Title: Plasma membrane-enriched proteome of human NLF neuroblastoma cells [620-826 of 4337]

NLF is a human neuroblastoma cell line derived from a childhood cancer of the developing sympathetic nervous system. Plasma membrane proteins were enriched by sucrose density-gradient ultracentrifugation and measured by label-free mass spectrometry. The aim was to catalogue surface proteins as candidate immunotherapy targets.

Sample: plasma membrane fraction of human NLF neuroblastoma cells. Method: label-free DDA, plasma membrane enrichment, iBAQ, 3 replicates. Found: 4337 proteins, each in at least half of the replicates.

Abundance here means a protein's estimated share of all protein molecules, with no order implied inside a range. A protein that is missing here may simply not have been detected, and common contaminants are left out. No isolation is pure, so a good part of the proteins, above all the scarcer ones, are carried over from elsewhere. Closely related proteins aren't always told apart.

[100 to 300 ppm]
symbol	known_location
ABCC4	basolateral cell membrane and apical cell membrane
ABRACL	
ACLY	cytoplasm and cytosol
ACTN4	nucleus and cytoplasm
ACTR1A	cytoplasm and cytoskeleton
ADAM10	cell membrane and Golgi
ADD1	cytoplasm and cytoskeleton
ADH5	cytoplasm
ADPGK	secreted
AGPS	peroxisome
AHSA1	cytoplasm and cytosol
AIFM1	mitochondrion and cytoplasm
AK2	mitochondrion
ANP32A	nucleus and cytoplasm
ANXA1	nucleus and cytoplasm
AP2A2	cell membrane and membrane
ARF6	cytoplasm and cytosol
ARL8A	late endosome membrane and lysosome
ARPC2	cytoplasm and cytoskeleton
ARVCF	cell junction and adherens junction
ATAD3A	mitochondrion
ATP11C	cell membrane and endoplasmic reticulum
ATP5F1C	mitochondrion
ATP5MJ	mitochondrion
ATP6V0A2	cell membrane and endosome membrane
ATP6V1C1	cytoplasmic vesicle and secretory vesicle
ATP6V1H	cytoplasmic vesicle and clathrin-coated vesicle membrane
B3GAT3	Golgi
BOLA2	cytoplasm and nucleus
BRI3	lysosome and cytoplasm
C1QBP	mitochondrion and nucleus
CACNA2D1	membrane and cell membrane
CAPZB	cytoplasm and cytoskeleton
CCDC50	cytoplasm
CD151	cell membrane
CDC37	cytoplasm
CERS2	endoplasmic reticulum
CHLSN	secreted
CHMP5	cytoplasm and cytosol
CHMP6	endomembrane system and endosome membrane
CHODL	cytoplasm and membrane
CHP1	nucleus and cytoplasm
CLCN7	lysosome
CLIC1	nucleus and cytoplasm
CLN6	endoplasmic reticulum
CLPTM1L	endoplasmic reticulum
CLTA	cytoplasmic vesicle membrane and membrane
CNTFR	cell membrane
COA3	mitochondrion
COLGALT1	endoplasmic reticulum
COX6A1	mitochondrion
CPD	cell membrane
CUTA	
DDRGK1	endoplasmic reticulum
DERL2	endoplasmic reticulum
DHRS7	endoplasmic reticulum
DHX9	nucleus and nucleoplasm
DIABLO	mitochondrion and cytoplasm
DIPK2A	cytoplasmic vesicle and copi-coated vesicle
DPY19L1	endoplasmic reticulum
ECE1	cell membrane
EEF1G	
EIF4A3	nucleus and cytoplasm
ELOC	nucleus
ELOVL1	endoplasmic reticulum
EMC1	endoplasmic reticulum
EMC3	endoplasmic reticulum
EMC7	endoplasmic reticulum
ENO2	cytoplasm and cell membrane
EPB41L2	cytoplasm and cytoskeleton
EPHA2	cell membrane and cell projection
ERGIC3	endoplasmic reticulum and Golgi
ERLIN1	endoplasmic reticulum
ERO1A	endoplasmic reticulum and Golgi
EZR	apical cell membrane and cell projection
FASN	cytoplasm and melanosome
FKBP3	nucleus
FLNA	cytoplasm and cell cortex
FUS	nucleus
G6PC3	endoplasmic reticulum
GAA	lysosome
GARS1	cytoplasm and cell projection
GBA1	lysosome
GDI1	cytoplasm and Golgi
GNAO1	cell membrane and membrane
GOLT1B	Golgi
GPC1	cell membrane and endosome
GPC2	cell membrane and secreted
H2BC21/H2BC3/H2BC17/…	nucleus and chromosome
HMGB1/HMGB1P1	nucleus and chromosome
HNRNPM	nucleus and nucleolus
HSD17B11	endoplasmic reticulum and lipid droplet
HSD17B12	endoplasmic reticulum
HSD17B4	peroxisome
HSPA4	cytoplasm
HSPA6/HSPA7	
IGF2BP1	nucleus and cytoplasm
IGF2BP3	nucleus and cytoplasm
IGSF3	membrane
ILVBL	endoplasmic reticulum
IPO5	cytoplasm and nucleus
ITM2C	lysosome and cell membrane
KRAS	cell membrane and endomembrane system
KRTCAP2	endoplasmic reticulum
LCLAT1	endoplasmic reticulum
LNPK	endoplasmic reticulum
LPCAT1	endoplasmic reticulum and Golgi
MAGEB2	
MAGOH	nucleus and cytoplasm
MAOB	mitochondrion
MAP1B	cytoplasm and cytoskeleton
MATR3	nucleus
MBOAT7	endoplasmic reticulum
MDH1	cytoplasm and cytosol
MESD	endoplasmic reticulum
MOGS	endoplasmic reticulum
MRPL12	mitochondrion
MT-ATP8	mitochondrion
MTPN	cytoplasm and nucleus
MYO1C	cytoplasm and nucleus
NAP1L4	nucleus and cytoplasm
NAPA	cell membrane
NARS1	cytoplasm
NCLN	endoplasmic reticulum
NDUFA10	mitochondrion
NDUFA4	mitochondrion
NDUFA6	mitochondrion
NDUFA7	mitochondrion
NDUFB4	mitochondrion
NDUFB6	mitochondrion
NDUFB8	mitochondrion
NDUFB9	mitochondrion
NDUFS5	mitochondrion
NDUFS8	mitochondrion
NDUFV2	mitochondrion
NHERF1	cytoplasm and apical cell membrane
NNT	mitochondrion
NOMO1	endoplasmic reticulum
NSDHL	endoplasmic reticulum and lipid droplet
NTNG1	cell membrane
NUDC	cytoplasm and cytoskeleton
OCIAD1	endosome
ORMDL1	endoplasmic reticulum
OSBPL8	endoplasmic reticulum and nucleus
PA2G4	cytoplasm and nucleus
PARP1	chromosome and nucleus
PCYOX1	lysosome
PDCD6	endoplasmic reticulum and cytoplasmic vesicle
PDGFRB	cell membrane and cytoplasmic vesicle
PLD3	endoplasmic reticulum and lysosome
PLOD3	rough endoplasmic reticulum and endoplasmic reticulum
POR	endoplasmic reticulum
PPP2CA	cytoplasm and nucleus
PRPF19	nucleus and nucleoplasm
PSMA1	cytoplasm and nucleus
PSMA3	cytoplasm and nucleus
PSMB4	cytoplasm and nucleus
PSMB6	cytoplasm and nucleus
QSOX2	membrane and secreted
RAB18	endoplasmic reticulum and Golgi
RACK1	cell membrane and cytoplasm
RAP2B	recycling endosome membrane
RAP2C	cytoplasm and recycling endosome membrane
RBBP4	nucleus and chromosome
RBMX	nucleus
REEP6	endoplasmic reticulum and cytoplasmic vesicle
RELL1	cell membrane
RPS26/RPS26P11	cytoplasm and cytosol
SCCPDH	
SEC63	endoplasmic reticulum
SEPTIN6	cytoplasm and cytoskeleton
SEPTIN9	cytoplasm and cytoskeleton
SLC30A7	Golgi and cytoplasmic vesicle
SLC35A1	Golgi
SLC35E1	membrane
SLC39A10	cell membrane and apical cell membrane
SLC39A6	cell membrane and cell projection
SLC5A6	cell membrane and apical cell membrane
SLC7A1	cell membrane
SPTLC1	endoplasmic reticulum
SRPRA	endoplasmic reticulum
SSR1	endoplasmic reticulum
STOM	cell membrane and cytoplasm
STX10	Golgi
STX8	membrane
SYNCRIP	cytoplasm and microsome
TCP1	cytoplasm and cytosol
THEM6	secreted
TMED5	endoplasmic reticulum and Golgi
TMEM43	endoplasmic reticulum and nucleus
TMEM50A	membrane
TMT1A	lipid droplet and endoplasmic reticulum
TOR1AIP2	endoplasmic reticulum and nucleus
TPT1	cytoplasm
TRIM28	nucleus
TSPO	mitochondrion
UBA52	cytoplasm and nucleus
UBE2I	nucleus and cytoplasm
UBE2L3/UBE2L5	nucleus and cytoplasm
UBTD2	cytoplasm
UBXN4	endoplasmic reticulum and nucleus
UGGT1	endoplasmic reticulum
UQCRB	mitochondrion
VAMP2	cytoplasmic vesicle and secretory vesicle
VPS29	cytoplasm and membrane
XRCC5	nucleus and nucleolus
YES1	cell membrane and cytoplasm